Title: Mus musculus Protein archease (Zbtb8os)

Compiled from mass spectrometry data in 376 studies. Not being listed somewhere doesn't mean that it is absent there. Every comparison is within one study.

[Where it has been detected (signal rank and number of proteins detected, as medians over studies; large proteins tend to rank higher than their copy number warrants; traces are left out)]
mini-oocytes | #1200 of 6000 (1 study)
hepatocytes | #1000 of 3600 (4 studies, 650 to 3500)
lens fiber cells | #880 of 2300 (1 study)
mast cells | #1500 of 6600 (1 study)
nucleus pulposus | #1200 of 4300 (1 study)
right atrium | #1400 of 5500 (1 study)
marginal zone B cells | #1400 of 4900 (1 study)
splenic marginal zone B cells | #1400 of 4900 (1 study)
left atrium | #1500 of 5500 (1 study)
γδT17 cells | #1600 of 6100 (1 study)
lens | #1200 of 3100 (2 studies, 1100 to 1200)
Hoxb8-derived macrophages | #1500 of 4300 (1 study)
natural killer cells | #1500 of 4600 (1 study)
splenic red pulp macrophages | #1800 of 6400 (1 study)
CD4+ T cells | #1800 of 6600 (8 studies, middle half 1500 to 2600)
Neuro-2a cells | #1900 of 6900 (3 studies, 1200 to 3500)
kidney tubules | #1800 of 6100 (2 studies, 1200 to 2500)
T cells | #1800 of 5700 (2 studies, 1700 to 1800)
CD8+ T cells | #2000 of 6600 (13 studies, middle half 1600 to 2600)
reticulocytes | #1300 of 2700 (1 study)
small intestine | #2100 of 6900 (1 study)
Hoxb8 progenitor cells | #1700 of 4800 (1 study)
peritoneal macrophages | #2100 of 6800 (1 study)
primary hepatocytes | #1800 of 4900 (2 studies, 1300 to 2300)
activated T cells | #1200 of 2300 (1 study)
neuroblastoma tumor | #2400 of 8200 (2 studies, 1600 to 3200)
midbrain | #2000 of 5100 (1 study)
full-grown oocytes | #1700 of 3800 (2 studies, 1200 to 2200)
pancreatic cancer organoids | #2000 of 5100 (1 study)
IMG microglial cells | #2500 of 7700 (2 studies, 2200 to 2800)
ML-1 cells | #2400 of 7000 (1 study)
gonadal adipose tissue | #2300 of 6400 (1 study)
C2C12 cells | #2400 of 7200 (1 study)
pancreas | #2500 of 7400 (2 studies, 2300 to 2700)
morula | #1900 of 4300 (2 studies, 1800 to 2000)
intestine | #2500 of 7600 (3 studies, 1200 to 2700)
rectus femoris muscle | #1500 of 2700 (1 study)
hematopoietic progenitor cells | #2400 of 6600 (1 study)
stomach | #2600 of 7700 (3 studies, 2300 to 4000)
Hepa 1-6 cells | #2300 of 6100 (2 studies, 940 to 3600)
jejunum | #2600 of 7600 (2 studies, 1900 to 3200)
late 2-cell embryo | #2100 of 5200 (2 studies, 1400 to 2900)
alveolar macrophages | #1900 of 4000 (1 study)
spinal cord | #2200 of 5400 (2 studies, 1700 to 2700)
renal proximal tubule cells | #1300 of 2000 (1 study)
spleen | #2600 of 7500 (9 studies, middle half 2100 to 3500)
MII oocytes | #2200 of 5200 (2 studies, 1600 to 2800)
oocytes and preimplantation embryos | #1600 of 2600 (1 study)
pancreatic epithelial cells | #2300 of 5400 (1 study)
late 1-cell embryo | #2200 of 5200 (2 studies, 1600 to 2900)
soleus muscle | #2100 of 4500 (6 studies, 1400 to 3000)
muscle | #1900 of 3500 (2 studies, 1600 to 2100)
large intestine | #2700 of 7300 (1 study)
subcutaneous white adipose tissue | #2600 of 7100 (2 studies, 2200 to 3100)
B cells | #2500 of 6000 (3 studies, 2100 to 2500)
naive CD4+ T cells | #1800 of 3100 (1 study)
gastrocnemius muscle | #2200 of 4700 (2 studies, 1800 to 2600)
epididymal white adipose tissue | #2400 of 5500 (4 studies, 2100 to 2800)
immortalized bone marrow-derived macrophages | #2400 of 5400 (2 studies, 2000 to 2700)
liver | #2400 of 5300 (59 studies, middle half 1900 to 2800)
spinal cord macrophages | #3000 of 8400 (1 study)
lymph node T cells | #2700 of 7000 (1 study)
BMA3.1A7 cells | #2400 of 5500 (1 study)
macrophages | #2400 of 5500 (2 studies, 2200 to 2700)
cortex | #2700 of 6700 (1 study)
mammary tumor cells | #1700 of 2700 (1 study)
right ventricle | #2300 of 4900 (2 studies, 1700 to 2900)
BV-2 cells | #2600 of 6200 (3 studies, 1700 to 2800)
retinal progenitor cells | #2300 of 4700 (1 study)
bone marrow inflammatory monocytes | #2700 of 6700 (1 study)
tibialis anterior muscle | #1800 of 2800 (1 study)
activated B cells | #3000 of 7800 (2 studies, 2800 to 3100)
leukemia stem cells | #2600 of 6100 (2 studies, 1600 to 3600)
Hoxb8-derived neutrophils | #2100 of 3900 (1 study)
cytotoxic T cells | #2800 of 6600 (5 studies, 2600 to 3200)
cardiac outflow tract | #2700 of 6200 (1 study)
microglia | #2700 of 6300 (7 studies, 2300 to 3100)
spleen T cells | #2000 of 3300 (1 study)
podocytes | #3000 of 7400 (1 study)
pluripotent stem cells | #2900 of 7000 (1 study)
skeletal muscle | #2100 of 3800 (7 studies, 1500 to 4300)
bone marrow-derived dendritic cells | #2000 of 3200 (1 study)
fetal liver HSPCs | #2000 of 3300 (1 study)
Th2 cells | #2900 of 7200 (2 studies, 1700 to 4200)
astrocytes | #2900 of 6800 (2 studies, 2800 to 3000)
sublingual gland | #2200 of 3900 (1 study)
LLC cells | #2600 of 5500 (1 study)
NSC-34 cells | #2800 of 6300 (1 study)
RAW264.7 cells | #2600 of 5100 (4 studies, 1100 to 3400)
testis | #3300 of 8400 (3 studies, 2000 to 4500)
embryonic stem cells | #2600 of 5100 (22 studies, middle half 2100 to 3000)
blood basophils | #2200 of 3700 (1 study)
naive CD8+ T cells | #2400 of 4300 (1 study)
sciatic nerve | #3000 of 6700 (4 studies, 2000 to 3300)
activated splenocytes | #2600 of 5000 (1 study)
spinal cord stem cell cultures | #2600 of 4900 (1 study)
left ventricle | #2600 of 4900 (3 studies, 2000 to 3600)
lung tumor | #2500 of 4400 (1 study)
cortical cultures (Mus musculus with Human alphaherpesvirus 1) | #2400 of 4100 (1 study)
calvarial osteoblasts | #2600 of 4800 (1 study)
NIH-3T3 cells | #3100 of 6800 (3 studies, 2000 to 3900)
striatum | #2600 of 4900 (2 studies, 2000 to 3200)
colon | #3200 of 7500 (5 studies, 2000 to 4100)
forebrain | #3300 of 7600 (1 study)
cortical cultures | #2500 of 4200 (1 study)
kidney | #2900 of 5900 (14 studies, middle half 2600 to 3100)
spermatocytes | #3200 of 7000 (1 study)
adipose tissue | #3100 of 6500 (1 study)
immortalized macrophages | #2700 of 4900 (1 study)
gastruloids | #2800 of 5000 (1 study)
spermatogonia | #3000 of 5900 (2 studies, 2600 to 3400)
Ba/F3 cells | #2900 of 5300 (2 studies, 2600 to 3300)
cerebral cortex | #3300 of 6800 (7 studies, 2800 to 4900)
brown adipose tissue | #3000 of 5600 (6 studies, 2500 to 5100)
neocortex | #2900 of 5100 (1 study)
primary myoblasts | #3100 of 6000 (1 study)
heart | #2800 of 4800 (10 studies, middle half 2300 to 3600)
paw skin | #3400 of 6900 (2 studies, 2500 to 4300)
bone marrow neutrophils | #2500 of 3700 (2 studies, 2300 to 2600)
reprogrammed hepatocytes | #2500 of 3800 (1 study)
lung | #3300 of 6600 (11 studies, middle half 2800 to 3700)
MH22a cells | #3200 of 6300 (1 study)
thymus | #3600 of 7900 (2 studies, 3000 to 4200)
induced regulatory T cells | #2500 of 3800 (1 study)
heart left ventricle | #2800 of 4700 (2 studies, 2200 to 3500)
hippocampus | #3300 of 6600 (11 studies, middle half 2600 to 4200)
Th17 cells | #3200 of 6000 (1 study)
tenocytes | #3300 of 6200 (1 study)
B16-F10 cells | #3600 of 7400 (1 study)
blastocyst | #3000 of 5200 (2 studies, 3000 to 3100)
brain endothelial cells | #3100 of 5500 (1 study)
hepatoma cells | #3900 of 8600 (1 study)
ovary | #3600 of 6900 (2 studies, 3300 to 3800)
fibroblasts | #3800 of 7900 (1 study)
cortical neurons | #3400 of 6200 (2 studies, 3200 to 3600)
T-cell blasts | #2800 of 4100 (1 study)
brain | #3600 of 6700 (19 studies, middle half 2800 to 4400)
pancreatic islets | #3700 of 7200 (4 studies, 2700 to 4000)
dorsal root ganglion | #3800 of 7600 (2 studies, 2400 to 5200)
E0771 cells | #3400 of 6000 (1 study)
aorta | #3100 of 4800 (1 study)
Pfa1 cells | #2800 of 4100 (1 study)
pancreatic cancer cells | #3800 of 7100 (1 study)
embryonic fibroblasts | #3700 of 6800 (12 studies, middle half 3300 to 3800)
J774A.1 cells | #3500 of 5900 (1 study)
cerebellum | #3800 of 7000 (2 studies, 3500 to 4100)
colon epithelial cells | #3700 of 6800 (1 study)
femur | #3600 of 6200 (1 study)
CGR8 cells | #3500 of 6000 (1 study)
LM3 cells | #3500 of 5800 (1 study)
peritoneal mast cells | #3100 of 4700 (1 study)
forearm bone | #3700 of 6400 (1 study)
bone marrow-derived macrophages | #3600 of 6300 (6 studies, 2100 to 5100)
muscle stem cells | #3500 of 5900 (2 studies, 3300 to 3700)
thoracic aorta | #4100 of 7900 (1 study)
subcutaneous adipose tissue | #3600 of 6200 (2 studies, 2100 to 5200)
gonadal white adipocytes | #4000 of 7600 (1 study)
bone marrow | #4100 of 7600 (2 studies, 2400 to 5700)
nucleus accumbens | #3400 of 5400 (1 study)
AML cells | #3500 of 5600 (1 study)
B16 cells | #3500 of 5600 (1 study)
hypothalamus | #3800 of 6700 (4 studies, 2000 to 4600)
liver sinusoidal endothelial cells | #3800 of 6500 (1 study)
corpus callosum | #3400 of 5100 (2 studies, 2800 to 3900)
neural retina | #3800 of 6200 (2 studies, 3500 to 4000)
lung fibroblasts | #4000 of 7100 (1 study)
glomeruli | #4700 of 9700 (1 study)
embryonic cerebral cortex | #3800 of 6200 (2 studies, 3600 to 4000)
spleen B cells | #3800 of 5900 (2 studies, 3100 to 4400)
posterior presomitic mesoderm | #4300 of 7800 (1 study)
spinal cord neural stem cells | #3600 of 5400 (1 study)
MutuDC cells | #4000 of 6400 (1 study)
intestinal epithelial cells | #4300 of 7300 (1 study)
N9 microglia | #4000 of 6300 (1 study)
anterior presomitic mesoderm | #4600 of 7800 (1 study)
pelvis | #4100 of 6100 (1 study)
blood progenitor cells | #4800 of 8300 (1 study)
round spermatids | #4500 of 7000 (1 study)
visceral adipose tissue | #5100 of 8700 (1 study)
somites | #4800 of 7800 (1 study)
retina | #4200 of 6100 (3 studies, 2700 to 4200)
diaphragm | #4300 of 6100 (1 study)
cultured microglia | #4600 of 7000 (1 study)
thalamus | #5200 of 8800 (1 study)
MIN6 cells | #5100 of 8300 (1 study)
kidney glomerulus | #5400 of 8800 (1 study)

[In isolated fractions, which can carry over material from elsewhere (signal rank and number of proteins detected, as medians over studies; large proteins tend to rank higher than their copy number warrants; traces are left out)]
stem cells, chromatin | #870 of 4300 (1 study)
bone marrow, cytoplasm | #1300 of 7300 (1 study)
gonadal white adipocytes, culture medium | #1800 of 6900 (1 study)
brain microvessels, microvascular fragments | #2400 of 9100 (1 study)

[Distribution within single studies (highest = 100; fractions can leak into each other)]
late 2-cell embryo 100, 4-cell embryo 85, MII oocytes 79, late 1-cell embryo 77, down to blastocyst 38
microglia 100, BV-2 cells 74, cultured microglia 10
liver 100, kidney 84, brain 51
skeletal muscle 100, small intestine 93, subcutaneous white adipose tissue 84, gonadal adipose tissue 81, down to brain 43
sciatic nerve 100, paw skin 95, dorsal spinal cord 74, dorsal root ganglion 40
fractions of neural stem cells: cytosol 100, nucleus 63, whole 48

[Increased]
secreted proteins in concentrated culture supernatant of mouse 9091 pancreatic cancer cells; trametinib plus nintedanib (3 days) vs untreated: 1.6× (n=3)
secreted proteins in concentrated culture supernatant of mouse 9091 pancreatic cancer cells; trametinib plus nintedanib (7 days) vs untreated: 1.8× (n=3)
cultured mouse cells with wild-type ZNG1; Beng50 vs untreated, wild-type cells: quantified only in WT Beng50 (n=4)
heart tissue of mice; heterozygous Chchd10 mutant knock-in vs wild type: 2.6× (n=4)
heart tissue of mice; Barth syndrome model vs wild type, both given solvent: 3.3× (n=3)
NP-40 soluble fraction of left ventricles of 14-17 week old mice; Rbm20 P635L knock-in vs wild type: 1.4× (n=6)
inguinal white adipose tissue of adult male C57BL/6J mice; high-fat diet-induced obesity vs chow-fed control: 2.1× (n=5)
whole lenses of postnatal day 1 C57BL/6J mice vs whole lenses of embryonic day 15.5 C57BL/6J mice; postnatal day 1 vs embryonic day 15.5, wild type: 1.3× (n=3)
livers of adult female mice after 24 h fasting; hepatocyte Tsc1 knockout with RagA GTP vs wild type: 1.4× (n=4)
cultured primary mouse mast cells; IL-4 and IL-33 vs untreated: 1.6× (n=4)
naive CD4+ T cells purified from spleens of mice; 24 h activation with anti-CD3/CD28 vs resting, young mice: 2.2× (n=3)
spleen of C57BL/6J mice; 4 weeks vs 1 week of age: 1.6× (n=10)

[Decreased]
primary B cells from mouse lymph nodes, activated in culture; LPS + IL-4 stimulation vs naive: 2× (n=3)
CD19+ B cells sorted from lymph nodes of adult C57BL/6 mice; LPS and IL-4 (24 h) vs naive: 1.5× (n=3)
membrane fraction of bone marrow cells from INR leukemic mice co-cultured with bone marrow endothelial cells; Compound 27 Elovl1 inhibitor (7 days) vs vehicle: 2× (n=3)
primary CD4+ T cells from mice transduced with an empty vector; CD3/CD28 activation for 24 h vs non-stimulated, empty vector: 1.7× (n=4)
primary CD4+ T cells from mice transduced with an empty vector; CD3/CD28 activation for 48 h vs non-stimulated, empty vector: 2× (n=4)
CD8+ T cells from wild-type mice; CD3/CD28 stimulation for 48 h vs not stimulated, Foxk1 knockout: 2× (n=4)
EpCAM+ colonic epithelial cells sorted from distal colon of C57BL/6 mice; wild-type C. rodentium-attached cells (6 dpi) vs uninfected: 2.1× (n=3)
EpCAM+ colonic epithelial cells sorted from distal colon of C57BL/6 mice; CRM12 C. rodentium-attached cells (6 dpi) vs uninfected: 2.1× (n=3)
mouse embryonic fibroblasts and early iPSC colonies during reprogramming with Yamanaka factors; CYLD-deficient vs wild-type, day 3 of reprogramming: 2× (n=3)
mouse embryonic stem cell-derived gastruloids; 48 h vs 0 h: 1.7× (n=3)
intestinal epithelial cells isolated from the colon of mice; wild-type Citrobacter rodentium infection vs uninfected: 1.4× (n=2)
liver of male C57BL/6 mice; CCl4 vs olive oil control: 1.4× (n=3)
primary hepatocytes isolated from liver of adult male C57BL/6NTac mice and 2D-cultured vs liver of adult male C57BL/6NTac mice; 24 h 2D culture of primary hepatocytes vs whole liver: 2.8× (n=8)
sorted male germ cells from mouse testis; zygotene vs leptotene spermatocytes: 1.7× (n=3)

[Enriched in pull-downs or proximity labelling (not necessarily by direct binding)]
anti-HA lysosome immunoprecipitates from mouse Neuro-2a neuroblastoma cells; TMEM192-3xHA anti-HA LysoIP vs untagged background, cells expressing human APOE3: 3300× (n=3)

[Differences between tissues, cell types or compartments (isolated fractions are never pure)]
Mus musculus; distal vs proximal colon epithelium: quantified only in proximal colon (n=4)
Mus musculus; dorsal spinal cord vs dorsal root ganglia: 1.8× higher (n=6)
Mus musculus; kidney vs brain: 1.6× higher (n=2)
heart tissue of mice; left atrium vs left ventricle: 1.9× higher (n=3)
Mus musculus; liver vs brain: 2× higher (n=2)
mouse neural stem cells; nucleus vs cytosol: 1.6× lower (n=4)
Mus musculus; thymus vs spleen: 2.1× lower (n=3)